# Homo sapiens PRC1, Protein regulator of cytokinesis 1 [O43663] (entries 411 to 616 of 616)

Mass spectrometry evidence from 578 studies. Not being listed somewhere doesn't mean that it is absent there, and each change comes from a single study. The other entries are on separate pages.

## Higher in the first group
  human PaTu-8902 pancreatic cancer cells; 5 uM brequinar (24 h) vs DMSO: 1.4-fold (n=3)
  human PaTu-8902 pancreatic cancer cells; 500 nM brequinar (7 days) vs DMSO: 1.4-fold (n=3)
  human PaTu-8902 pancreatic cancer cells; 5 uM brequinar (7 days) vs DMSO: 1.3-fold (n=3)
  human PSN1 pancreatic cancer cells; JNJ-64619178 plus indisulam (96 h) vs DMSO: 1.7-fold (n=8)
  human ReNcell neural stem cells differentiated into neurons; day 18 vs day 0 of neuronal induction, 3D culture: 1.7-fold (n=2)
  human induced pluripotent stem cell-derived retinal pigment epithelium monolayers; 48 h after enzymatic dissociation vs undissociated monolayer: 2.3-fold (n=3)
  human RWPE-1 benign prostate epithelial cells; KSFM vs MEM culture medium in RWPE-1 cells: 1.8-fold (n=3)
  human SK-N-BE2 neuroblastoma cells; VZV infection (30 h) vs uninfected: 1.6-fold (n=4)
  human SUM159 breast cancer cells; MZ1-resistant vs parental: 1.9-fold (n=4)
  human U251 glioblastoma cells; 10 µM ALGERNON (72 h) vs untreated: 2.1-fold (n=3)
  human U251 glioblastoma cells carrying doxycycline-inducible shRNA; DYRK1A knockdown (doxycycline 72 h) vs same cells without doxycycline: 1.5-fold (n=3)
  extracellular vesicles from human U266 multiple myeloma cells vs extracellular vesicles from human MM.1s multiple myeloma cells; U266 EVs vs MM.1s EVs: 3.7-fold (n=3)
  human U-2 OS osteosarcoma cells; CPSF6 knockdown vs non-silencing control, both at 32 °C: 2-fold (n=4)
  human U-2 OS osteosarcoma cells; 32 °C vs 37 °C in CPSF6 knockdown cells: 1.6-fold (n=4)

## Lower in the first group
  human 1BR3-hTERT immortalized fibroblasts; 6 Gy irradiation (48 h) vs untreated, in PBRM1 knockout cells: 2.8-fold (n=2)
  human A375 melanoma cells; gemcitabine plus JNK-IN-8 vs gemcitabine alone: 1.8-fold (n=3)
  human A375 melanoma cells; vemurafenib (24 h) vs untreated: 1.6-fold (n=3)
  human A375 melanoma cells; riboflavin-deficient vs 1 µM riboflavin medium, 144 h: 3-fold (n=5)
  human A431 epidermoid carcinoma cells; gefitinib (48 h) vs untreated, both with control siRNA: 1.6-fold (n=3)
  human A549-ACE2 cells; tubercidin vs DMSO, SARS-CoV infected: 2.4-fold (n=4)
  human A549-ACE2 cells; tubercidin vs DMSO, SARS-CoV-2 infected: 1.6-fold (n=4)
  human A549-ACE2 cells; SARS-CoV-2 infection (24 h) vs uninfected: 1.4-fold (n=2)
  human A673 Ewing sarcoma cells with doxycycline-inducible EWSR1-FLI1 shRNA; doxycycline-induced EWSR1-FLI1 knockdown vs untreated: 2.2-fold (n=3)
  differentiated polarized monolayers of human ARPE-19 cells; LPS (24 h) vs untreated: 1.6-fold (n=3)
  human BT474 breast cancer cells; 20 µM E2 vs untreated: 2.9-fold (n=4)
  human BxPC-3 pancreatic ductal adenocarcinoma cells; RS-35d (20 µM, 24 h) vs DMSO vehicle: 3.2-fold (n=3)
  human Calu-3 cells; SARS-CoV-2 infection (24 h) vs mock: 1.3-fold (n=3)
  human CD4+ T cells infected in vitro with wild-type HIV-1; tazemetostat vs DMSO, wild-type HIV-1 infection: 1.5-fold (n=6)
  human cerebral organoids derived from stem cells; day 70 vs day 0 of differentiation: 1.6-fold (n=4)
  human cerebral organoids derived from stem cells; day 120 vs day 0 of differentiation: 1.8-fold (n=4)
  human CHLA-25 Ewing sarcoma cells with doxycycline-inducible EWSR1-ERG shRNA; doxycycline-induced EWSR1-ERG knockdown vs untreated: 1.5-fold (n=3)
  10-week cortical organoids differentiated from human induced pluripotent stem cells vs human induced pluripotent stem cells (UCLiOO017-A-1 line); cortical organoids (IDMA medium) vs undifferentiated iPSCs: quantified only in iPSC (n=3)
  cultured human cells; Toxoplasma gondii infection vs uninfected: 1.7-fold (n=6)
  cultured human cells; FBL knockdown vs scrambled control, 96 h: 1.6-fold (n=3)
  human neural stem cells differentiated in culture for 14 days vs human neural stem cells in culture; 14 days of differentiation (PBS) vs undifferentiated: 1.7-fold (n=3)
  human DU145 prostate cancer cells; menadione vs untreated: 1.7-fold (n=4)
  human DU145 prostate cancer cells; GC7 vs untreated: 2-fold (n=3)
  FACS-sorted erythroid cells from in vitro differentiation of human CD34+ hematopoietic stem and progenitor cells; orthochromatic stage vs polychromatophilic stage: 3.4-fold (n=4)
  human EW-22 Ewing sarcoma cells with doxycycline-inducible EWSR1-FLI1 shRNA; doxycycline-induced EWSR1-FLI1 knockdown vs untreated: 2-fold (n=3)
  human EW-3 Ewing sarcoma cells with doxycycline-inducible EWSR1-ERG shRNA; doxycycline-induced EWSR1-ERG knockdown vs untreated: 1.6-fold (n=3)
  human EW-7 Ewing sarcoma cells with doxycycline-inducible EWSR1-FLI1 shRNA; doxycycline-induced EWSR1-FLI1 knockdown vs untreated: 1.6-fold (n=3)
  patient-derived GNS166 glioma stem cells cultured as adherent neural stem cell cultures; 5 µM FRB44 vs untreated: 4.3-fold (n=4)
  patient-derived GNS166 glioma stem cells cultured as adherent neural stem cell cultures; 5 µM FRB56 vs untreated: 4-fold (n=4)
  human GSC456 glioblastoma stem cells; YRDC knockdown vs control knockdown, both in high threonine medium: 1.5-fold (n=4)
  human HCC827 lung adenocarcinoma cells; gefitinib-resistant HCC827/GR vs parental HCC827: 1.8-fold (n=3)
  human HCT116 cells with auxin-inducible degron-tagged UPF1; auxin-induced UPF1 depletion (24 h) vs DMSO: 2.4-fold (n=4)
  human Flp-In T-REx HEK293 cells inducibly expressing V5-FLAG-tagged GCase or empty vector; E326K GCase overexpression vs empty vector: 1.5-fold (n=2)
  human HEK293 cells; BI03058451 (1 µM, 24 h) vs DMSO: 1.6-fold (n=3)
  human HEK293 cells; cycloheximide (100 µg/ml, 24 h) vs DMSO: 1.5-fold (n=3)
  human HEK293 cells; CC-885 (1 µM, 24 h) vs DMSO: 1.5-fold (n=3)
  human HEK293T cells; cysteine-free medium vs complete medium (24 h): 1.6-fold (n=4)
  human HL-60 clone 15 cells; sodium butyrate (0.5 mM, 5 days) vs undifferentiated: 3-fold (n=4)
  human HMC3 microglial cells; Torin2 (24 h) vs DMSO: 1.7-fold (n=3)
  human Hs578T breast cancer cells; CD44 siRNA knockdown vs control: 1.9-fold (n=3)
  human HT-1080 fibrosarcoma cells; RSL3 vs vehicle (DMSO): 1.4-fold (n=3)
  human HT29 colorectal cancer cells; PHD2 and GSTP1 double knockout vs control: 2-fold (n=3)
  human Huh7.5 hepatoma cells transduced with lentivirus; Zika virus infection vs mock, in empty-vector control cells: 4.3-fold (n=4)
  human Huh7.5 hepatoma cells transduced with lentivirus; dengue virus 2 infection vs mock, in empty-vector control cells: 5.8-fold (n=5)
  NP-40-insoluble fraction of human IMR90 lung fibroblasts; replicative senescent vs proliferative: 2.1-fold (n=4)
  NP-40-insoluble fraction of human IMR90 lung fibroblasts; replicative senescent vs proliferative, both ATP-supplemented: 2.4-fold (n=4)
  total lysate of human IMR90 lung fibroblasts; replicative senescent vs proliferative: 2-fold (n=4)
  proliferative early-passage human IMR90 lung fibroblasts; Inflachromene (5 days) vs untreated: quantified only in untreated (n=3)
  proliferative early-passage human IMR90 lung fibroblasts; hydrogen peroxide (2 h, lysed 24 h later) vs untreated: 3.7-fold (n=3)
  human IMR90 lung fibroblasts; replicative senescence vs proliferative cells: 2.1-fold (n=4)
  induced hepatocytes differentiated from human iPSCs in culture vs human induced pluripotent stem cells; induced hepatocytes vs iPSCs, both control: quantified only in iPSC control (n=5)
  human hiPSC-derived Ngn2-induced neurons vs human hiPSCs; Ngn2-induced neurons (18 days) vs hiPSCs: 55-fold (n=2)
  H9 human embryonic stem cells differentiating into induced neurons by NGN2 induction; day 1 vs day 0 of neuronal differentiation: 1.3-fold (n=2)
  H9 human embryonic stem cells differentiating into induced neurons by NGN2 induction; day 4 vs day 0 of neuronal differentiation: 1.9-fold (n=2)
  H9 human embryonic stem cells differentiating into induced neurons by NGN2 induction; day 6 vs day 0 of neuronal differentiation: 1.4-fold (n=2)
  H9 human embryonic stem cells differentiating into induced neurons by NGN2 induction; day 8 vs day 0 of neuronal differentiation: 1.9-fold (n=2); this study has 2 more such comparisons
  human iPSC-derived cells carrying doxycycline-inducible NGN2, cultured feeder-free; day 14 of neuronal induction vs undifferentiated iPSCs: 3.3-fold (n=3)
  human iPSC-derived cardiomyocytes; day 60 vs day 5 of maturation, wild type: quantified only in WT day 5 (n=3)
  human induced pluripotent stem cells differentiated into keratinocytes in culture; day 17 of differentiation vs day 0: 2.2-fold (n=5)
  human KOLF2.1J iPSCs differentiated into neurons in culture; day 7 of neuronal differentiation vs undifferentiated iPSCs: 4.9-fold (n=5)
  human KOLF2.1J iPSCs differentiated into neurons in culture; day 10 of neuronal differentiation vs undifferentiated iPSCs: 6.1-fold (n=5)
  human KOLF2.1J iPSCs differentiated into neurons in culture; day 14 of neuronal differentiation vs undifferentiated iPSCs: 6.2-fold (n=5)
  human KOLF2.1J iPSCs differentiated into neurons in culture; day 21 of neuronal differentiation vs undifferentiated iPSCs: 4.1-fold (n=5)
  human KOLF2.1J iPSCs differentiated into neurons in culture; day 28 of neuronal differentiation vs undifferentiated iPSCs: 4.7-fold (n=5)
  human Ff-I01 iPSCs differentiated into hepatocyte-like cells in 2D culture; day 11 of differentiation vs day 0 iPSCs: 1.5-fold (n=3)
  human Ff-I01 iPSCs differentiated into hepatocyte-like cells in 2D culture; day 13 of differentiation vs day 0 iPSCs: 2.4-fold (n=3)
  human Ff-I01 iPSCs differentiated into hepatocyte-like cells in 2D culture; day 17 of differentiation vs day 0 iPSCs: 2.7-fold (n=2)
  human Ff-I01 iPSCs differentiated into hepatocyte-like cells in 2D culture; day 21 of differentiation vs day 0 iPSCs: 4-fold (n=3)
  NP-40-soluble proteins of human K562 cells; heat shock (0 h recovery) vs mock shock: 1.9-fold (n=3)
  NP-40-soluble proteins of human K562 cells; heat shock (1 h recovery) vs mock shock: 1.6-fold (n=3)
  NP-40-soluble proteins of human K562 cells; heat shock (2 h recovery) vs mock shock: 1.8-fold (n=3)
  NP-40-soluble proteins of human K562 cells; heat shock (3 h recovery) vs mock shock: 1.5-fold (n=3)
  lysosomes isolated by Lyso-IP from human K562 CRISPRi cells (total lysosomal extract); ATP6V1E1 knockdown vs non-targeting control: 1.7-fold (n=3)
  human K562 chronic myeloid leukemia cells and their imatinib-resistant derivative ImR; imatinib-resistant ImR vs parental K562, both drug-free: 1.4-fold (n=4)
  immortalized human KM155C25 skeletal muscle satellite cells; differentiation day 1 (24 h) vs proliferating myoblasts (day -1): 2-fold (n=3)
  immortalized human KM155C25 skeletal muscle satellite cells; differentiation day 2 (48 h) vs proliferating myoblasts (day -1): 2.6-fold (n=3)
  immortalized human KM155C25 skeletal muscle satellite cells; differentiation day 3 (72 h) vs proliferating myoblasts (day -1): 2.6-fold (n=3)
  immortalized human KM155C25 skeletal muscle satellite cells; differentiation day 4 (96 h) vs proliferating myoblasts (day -1): 2.7-fold (n=3)
  human LNCaP cells grown in charcoal-stripped serum medium; 10 nM R1881 vs ethanol vehicle: 2.8-fold (n=3)
  human LNCaP cells; compound T (48 h) vs DMSO: 3.6-fold (n=3)
  human LUHMES cells differentiated towards neurons in culture; day 15 of differentiation vs day 0, wild type: 5.3-fold (n=3)
  human MCF7 breast cancer cells; STARD7 shRNA knockdown vs control shRNA: 2.4-fold (n=3)
  human MDA-MB-231 breast cancer cells; CD44 siRNA knockdown vs control: 1.4-fold (n=3)
  human MDA-MB-231 breast cancer cells; palbociclib (7 days) vs DMSO, in serum-containing medium: 3.1-fold (n=2)
  human MDA-MB-231 breast cancer cells; palbociclib (7 days) vs DMSO, serum-free medium for the last 24 h: 3.4-fold (n=3)
  human MHH-ES-1 Ewing sarcoma cells with doxycycline-inducible EWSR1-FLI1 shRNA; doxycycline-induced EWSR1-FLI1 knockdown vs untreated: 1.8-fold (n=3)
  human MM.1S multiple myeloma cells; palbociclib (24 h) vs DMSO: 2.4-fold (n=2)
  human MM.1S multiple myeloma cells; YKL-06-102 (24 h) vs DMSO: 2-fold (n=2)
  human MM1.S multiple myeloma cells; dexamethasone vs solvent control: 1.5-fold (n=4)
  human MM.1S multiple myeloma cells; E14 (1 µM, 18 h) vs DMSO: 1.7-fold (n=4)
  extracellular vesicles secreted by human MOLM-14 acute myeloid leukemia cells; 100 nM crenolanib vs DMSO control: 3.2-fold (n=3)
  extracellular vesicles secreted by human MOLM-14 acute myeloid leukemia cells; 10 nM crenolanib plus 50 nM HPI-1 vs DMSO control: 2.2-fold (n=3)
  human NB1 neuroblastoma cells; ALKAL2 with lorlatinib vs ALKAL2 alone, 24 h: 1.4-fold (n=2)
  human NCI-H1944 lung adenocarcinoma cells; IFN-γ (48 h) vs no IFN-γ, both with negative control siRNA: 1.4-fold (n=3)
  human NCI-H1944 lung adenocarcinoma cells; IFN-γ (24 h) vs no IFN-γ, both with PTP4A1 siRNA: 1.3-fold (n=3)
  human NCI-H1944 lung adenocarcinoma cells; IFN-γ (48 h) vs no IFN-γ, both with PTP4A1 siRNA: 1.7-fold (n=3)
  human OMM2.5 uveal melanoma cells expressing Cas9 with a doxycycline-inducible CDS2 sgRNA; doxycycline-induced CDS2 knockout vs DMSO vehicle: 3.6-fold (n=3)
  human PANC-1 pancreatic cancer cells; RMC-7977 (24 h) vs DMSO: 2.1-fold (n=3)
  human PANC-1 pancreatic cancer cells; RMC-7977 (168 h) vs DMSO: 1.9-fold (n=3)
  human pancreatic ductal adenocarcinoma cells; sotorasib (3 days) vs DMSO: 1.5-fold (n=3)
  human pancreatic ductal adenocarcinoma cells; sotorasib (5 days) vs DMSO: 2-fold (n=3)
  pancreatic cells differentiated in vitro from human embryonic stem cell line HUES8; day 59 duct-like organoids vs day 13 pancreatic progenitors: 1.3-fold (n=3)
  orthotopic tumours from human VCaP prostate cancer cells grown in the prostate of male nude mice; castration-resistant VCaP-CR vs hormone-naive VCaP tumours: 2.4-fold (n=3)
  human RD-ES Ewing sarcoma cells with doxycycline-inducible EWSR1-FLI1 shRNA; doxycycline-induced EWSR1-FLI1 knockdown vs untreated: 1.7-fold (n=3)
  human ReNcell neural stem cells differentiated into neurons; day 3 vs day 0 of neuronal induction, 2D culture: 17-fold (n=2)
  human ReNcell neural stem cells differentiated into neurons; day 8 vs day 0 of neuronal induction, 2D culture: 23-fold (n=2)
  human ReNcell neural stem cells differentiated into neurons; day 18 vs day 0 of neuronal induction, 2D culture: 4.1-fold (n=2)
  human SH-SY5Y neuroblastoma cells; FT671 vs DMSO, undifferentiated: 1.6-fold (n=3)
  human SH-SY5Y neuroblastoma cells; retinoic acid then retinoic acid plus TPA in 10% FBS for 6 days vs undifferentiated: 1.7-fold (n=3)
  human SH-SY5Y neuroblastoma cells; differentiation for 10 days vs undifferentiated, wild type: 22-fold (n=3)
  human SW1222 colorectal cancer cells; hypoxia vs normoxia, both at pH 6.4: 1.9-fold (n=3)
  human SW1222 colorectal cancer cells; acidic pH 6.4 vs pH 7.4, both in hypoxia: 1.6-fold (n=3)
  human SW620 colorectal adenocarcinoma cells vs human SW480 colorectal adenocarcinoma cells; SW620 vs SW480 cells: 1.6-fold (n=3)
  intact dorsal forebrain-enriched telencephalic organoids grown from human H9 embryonic stem cells; day 90 vs day 60: 1.4-fold (n=3)
  human U2OS osteosarcoma cells; Nutlin-3a (24 h) vs DMSO, in parental cells: 5.8-fold (n=10)
  human U2OS osteosarcoma cells; Nutlin-3a (24 h) vs DMSO, in RFX7 knock-out cells: 6.4-fold (n=10)
  human VL-17A cells (HepG2 derivative overexpressing alcohol dehydrogenase and CYP2E1); 100 mM ethanol for 48 h vs untreated: 1.9-fold (n=5)
  human WERI-RB1 retinoblastoma cells; etoposide-resistant WERI-ETOR vs parental WERI-RB1: 1.7-fold (n=5)
  human WI-38 fibroblast cells; aging vs control: 11-fold

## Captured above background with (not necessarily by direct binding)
  anti-HA pull-downs from human cultured cells arrested in mitosis with nocodazole and treated with BI-2536; PLK1-3HA pull-down vs control pull-down: 20-fold (n=6)
  streptavidin BioID pull-downs from human HEK293 T-REx Flp-In cells; BirA*-FTO pull-down vs NLS-BirA*: 2-fold (n=4)
  anti-HA pull-downs from formaldehyde-crosslinked human HAP1 cells; SRBD1-HA pull-down vs parental cells without HA tag: 2.1-fold (n=4)
  proximity-labelled proteins in human Flp-In T-REx 293 UPF3B knockout cells; TurboID-UPF3B wild type vs TurboID control: quantified only in UPF3B wild type (n=3)
  pull-downs from the nuclear fraction of DSP-crosslinked human HEK293-F cells; anti-CCT3 IP vs mock IgG IP, nuclear fraction: quantified only in nucleus CCT3 (n=4)
  Strep affinity pull-downs from human HEK293T cells; TwinStrep-AMPK alpha1 pull-down vs vector control pull-down: 5.3-fold (n=3)
  anti-FLAG pull-downs from human HEK293T cells; FLAG-SCRIB pull-down vs control pull-down: 170-fold (n=9)
  anti-GFP BiCAP pull-downs from human HEK293T cells co-expressing V1 and V2 constructs; FAM134B BiCAP pull-down vs control vector pull-down: 2-fold (n=3)
  streptavidin pull-downs of APEX2-biotinylated proteins from human HEK293T cells; lysosomal APEX2 (LAMP1) vs cytosolic APEX2 (NES): 7.8-fold (n=3)
  anti-dsRNA antibody pull-downs from RNase T1-treated human HEK293T cell lysate; K1 anti-dsRNA antibody pull-down vs control, after RNase T1 treatment: 6.6-fold (n=4)
  anti-FLAG pull-downs from human HEK293T cells; induced MC089-FLAG pull-down vs empty vector pull-down: 6.7-fold (n=4)
  GFP-Trap pull-downs from human hTERT-RPE1 cells stably expressing GFP-WDFY2 vs GFP-Trap pull-downs from human hTERT-RPE1 cells stably expressing GFP; GFP-WDFY2 pull-down vs GFP alone: quantified only in GFP-WDFY2 (n=3)
  streptavidin bead pull-downs from lysate of human INA-6 myeloma cells; probe BG135 pull-down vs control beads: 4-fold (n=3)
  ChIP pull-downs of crosslinked chromatin from human Jurkat cells; MYB ChIP vs IgG ChIP, both DMSO-treated: 5.4-fold (n=4)
  ChIP pull-downs of crosslinked chromatin from human Jurkat cells; MYB ChIP vs IgG ChIP, both dTAG-treated: 2.7-fold (n=4)
  streptavidin pull-downs with biotinylated monobodies from human K562 cell lysate; AS25 monobody pull-down vs HA4 Y87A control monobody pull-down: 5.3-fold (n=3)
  RIME pull-downs from human MCF-7 cells; TRIM24 pull-down vs IgG: 2.6-fold (n=4)
  streptavidin pull-downs from human U2OS Flp-In T-REx cells expressing TurboID fusions, induced with tetracycline for 24 h; TurboID-Δ40p53α pull-down vs TurboID alone: quantified only in Δ40p53α (n=3)

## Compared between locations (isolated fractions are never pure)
  Homo sapiens CD4+ T cells; nucleus vs cytosol, resting cells: 9.4-fold higher (n=3)
  Homo sapiens cultured cells; nucleus vs cytoplasm in mock-infected cells: 6.6-fold higher (n=4)
  Homo sapiens; immortalized HCMEC/D3 cells vs primary HBMVEC: 3.3-fold higher (n=3)
  Homo sapiens HEK293F cells; nuclear fraction vs cytoplasmic fraction: 3.9-fold higher (n=4)
  Homo sapiens; HepG2 cells vs PH5CH hepatocytes: 3.7-fold lower (n=3)
  Homo sapiens; HLE cells vs PH5CH hepatocytes: 1.7-fold lower (n=3)
  Homo sapiens; HT-29 cells vs iPSCs: 2.4-fold higher (n=3)
  Homo sapiens; hiPS cells vs HEK293 cells, both carrying inducible KRAB-dCas9: 2.2-fold lower (n=3)
  extracellular vesicles from conditioned medium of human Jurkat cells; 30,000 g pellet vs 10,000 g pellet: 2-fold lower (n=3)
  extracellular vesicles from conditioned medium of human Jurkat cells; 100,000 g pellet vs 10,000 g pellet: 12-fold lower (n=3)
  extracellular vesicles from human MDA-MB-231 breast cancer cells; MoVes vs small EVs: 27-fold higher (n=3)
  human neural stem cells; nucleus vs whole cell input: 1.8-fold higher (n=4)
  human neural stem cells; nucleus vs cytosol: 3.4-fold higher (n=4)
  human SW480 colorectal cancer cells; small membrane-bound remnants vs cell lysate: quantified only in SW480 sMB-R (n=3)
  human SW620 colorectal cancer cells; small membrane-bound remnants vs cell lysate: quantified only in SW620 sMB-R (n=3)

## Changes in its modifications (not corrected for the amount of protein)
  K534 acetylation (O43663): human HAP1 cells; HDAC2 knockout with catalytically inactive HDAC2 vs wild type: 2.5-fold higher (n=3)
  S265 phosphorylation (O43663): human DLD-1 cells; 10% serum (10 min) vs untreated: 180-fold lower (n=4)
  S4 phosphorylation (O43663): human PANC-1 pancreatic carcinoma cells; vvDD-IL2 vaccinia virus infection vs mock: 1.5-fold lower (n=4)
  S4 phosphorylation (O43663): human RPE-1 retinal pigment epithelial cells; DYRK1A(WT)-SFB overexpression vs parental: 2-fold lower (n=4)
  S4 phosphorylation (O43663): human RPE-1 retinal pigment epithelial cells; kinase-dead DYRK1A(K188R)-SFB vs wild-type DYRK1A-SFB overexpression: 2.3-fold higher (n=4)
  S513 phosphorylation (O43663): human cardiac myocytes (HCM) in culture; 10% serum (10 min) vs untreated: 14-fold lower (n=4)
  S513 phosphorylation (O43663): human MIA PaCa-2 pancreatic cancer cells; MRTX1257 (24 h) vs DMSO: 1.6-fold lower (n=4)
  S513 phosphorylation (O43663): human PANC-1 pancreatic carcinoma cells; vvDD-IL2 vaccinia virus infection vs mock: 1.4-fold lower (n=4)
  S513 phosphorylation (O43663): human RPE1 epithelial cells; DYRK1B-SFB overexpression (doxycycline, 36 h) vs DYRK1B control line: 8.8-fold lower (n=2)
  S513 phosphorylation (O43663): human RPE-1 retinal pigment epithelial cells; DYRK1A(WT)-SFB overexpression vs parental: 1.9-fold lower (n=4)
  S513 phosphorylation (O43663): human RPE-1 retinal pigment epithelial cells; kinase-dead DYRK1A(K188R)-SFB vs wild-type DYRK1A-SFB overexpression: 2.3-fold higher (n=4)
  S513 phosphorylation (O43663): human U251 glioblastoma cells; 10 µM ALGERNON (72 h) vs untreated: 2.5-fold higher (n=4)
  S532 phosphorylation (O43663): human OVCAR5 ovarian cancer cells; cisplatin for 24 h vs untreated, V5 control cells: 3.2-fold lower (n=4)
  S554 phosphorylation (O43663): human hepatocellular carcinoma cells, phosphopeptide-enriched; glucagon vs vehicle: 2-fold higher (n=4)
  S554 phosphorylation (O43663): human U251 glioblastoma cells; 10 µM L41 (72 h) vs untreated: 1.9-fold higher (n=4)
  S554 phosphorylation (O43663): human U251 glioblastoma cells; 10 µM ALGERNON (72 h) vs untreated: 2.2-fold higher (n=4)
  S571 phosphorylation (O43663): human BL-2 Burkitt lymphoma cells; 30 min anti-IgM stimulation vs unstimulated, both with DMSO solvent: 1.4-fold lower (n=2)
  S571 phosphorylation (O43663): human BT-474 cells; 10% serum (10 min) vs untreated: 3.4-fold lower (n=4)
  S571 phosphorylation (O43663): human DLD-1 cells; 10% serum (10 min) vs untreated: 1.9-fold lower (n=4)
  S571 phosphorylation (O43663): human RPE-1 retinal pigment epithelial cells; DYRK1A(WT)-SFB overexpression vs parental: 7.6-fold lower (n=4)
  S571 phosphorylation (O43663): human RPE-1 retinal pigment epithelial cells; kinase-dead DYRK1A(K188R)-SFB vs wild-type DYRK1A-SFB overexpression: 6.9-fold higher (n=4)
  T470 phosphorylation (O43663): human NCI-H358 lung cancer cells; MRTX1257 (24 h) vs DMSO: 1.5-fold lower (n=4)
  T470 phosphorylation (O43663): human PANC-1 pancreatic carcinoma cells; vvDD-IL2 vaccinia virus infection vs mock: 1.5-fold lower (n=4)
  T481 phosphorylation (O43663): human BL-2 Burkitt lymphoma cells; 30 min anti-IgM stimulation vs unstimulated, both with DMSO solvent: 1.6-fold lower (n=2)
  T481 phosphorylation (O43663): human cardiac myocytes (HCM) in culture; 10% serum (10 min) vs untreated: 12-fold lower (n=4)
  T481 phosphorylation (O43663): human DLD-1 cells; 10% serum (10 min) vs untreated: 1.8-fold lower (n=4)
  T481 phosphorylation (O43663): human NCI-H358 lung cancer cells; MRTX1257 (24 h) vs DMSO: 1.4-fold lower (n=4)
  T481 phosphorylation (O43663): human HaCaT cells; 10% serum (10 min) vs untreated: 1.6-fold lower (n=4)
  T481 phosphorylation (O43663): human HCT116 cells; Salmonella infection (30 min) vs uninfected: 2.1-fold lower (n=3)
  T481 phosphorylation (O43663): human MIA PaCa-2 pancreatic cancer cells; MRTX1257 (24 h) vs DMSO: 2.1-fold lower (n=4)
  T481 phosphorylation (O43663): human PANC-1 pancreatic carcinoma cells; vvDD-IL2 vaccinia virus infection vs mock: 1.8-fold lower (n=4)
  T481 phosphorylation (O43663): human retinal pigment epithelial cells; USP7 inhibitor (4 h) vs untreated: 2.5-fold higher (n=2)
  T481 phosphorylation (O43663): human RPE-1 retinal pigment epithelial cells; DYRK1A(WT)-SFB overexpression vs parental: 4.4-fold lower (n=4)
  T481 phosphorylation (O43663): human RPE-1 retinal pigment epithelial cells; kinase-dead DYRK1A(K188R)-SFB vs wild-type DYRK1A-SFB overexpression: 3.5-fold higher (n=4)
  T481 phosphorylation (O43663): human SW-480 colorectal adenocarcinoma cells; LB-100 (4 µM, 12 h) vs untreated: 3-fold higher (n=4)
  T481 phosphorylation (O43663): human SW837 colorectal cancer cells; MRTX1257 (24 h) vs DMSO: 1.3-fold lower (n=4)
  T481 phosphorylation (O43663): human U251 glioblastoma cells; 10 µM L41 (72 h) vs untreated: 1.6-fold higher (n=4)
  T481 phosphorylation (O43663): human U251 glioblastoma cells; 10 µM ALGERNON (72 h) vs untreated: 3.1-fold higher (n=4)
  T616 phosphorylation (O43663): human RPE-1 retinal pigment epithelial cells; DYRK1A(WT)-SFB overexpression vs parental: 2.3-fold lower (n=4)
  T616 phosphorylation (O43663): human RPE-1 retinal pigment epithelial cells; kinase-dead DYRK1A(K188R)-SFB vs wild-type DYRK1A-SFB overexpression: 1.9-fold higher (n=4)